**Newborn mouse hippocampus: nervous-system Rab35 conditional knockout versus Nestin-Cre control**

Hippocampi were taken from newborn (P0) mice in which Rab35 was deleted in neural progenitors and their descendants using Nestin-Cre, and from Nestin-Cre controls carrying one floxed Rab35 allele. RAB35 is a small GTPase that regulates endocytic recycling, actin rearrangement and cytokinesis. Mice lacking it in the brain show disrupted layering of hippocampal pyramidal neurons, while the cerebral cortex appears normal. Because the controls also carry Nestin-Cre and one floxed allele, their neural cells may have reduced Rab35 rather than the full wild-type level.

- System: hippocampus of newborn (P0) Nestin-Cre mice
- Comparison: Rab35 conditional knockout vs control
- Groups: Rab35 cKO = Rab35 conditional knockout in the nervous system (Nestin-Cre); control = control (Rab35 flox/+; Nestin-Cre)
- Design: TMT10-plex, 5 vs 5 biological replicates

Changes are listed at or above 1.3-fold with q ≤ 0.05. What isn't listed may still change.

Of 6184 proteins tested, none was higher and 1 lower in “Rab35 cKO” than in “control”.

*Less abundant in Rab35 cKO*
gene_name,description,factor
Rab35,Ras-related protein Rab-35,2.4-fold

Rab35 itself is clearly lower in the knockout hippocampus. Some of the remaining Rab35 signal may come from cells not targeted by Nestin-Cre, such as blood vessels and microglia, and part may reflect the ratio compression typical of TMT quantification.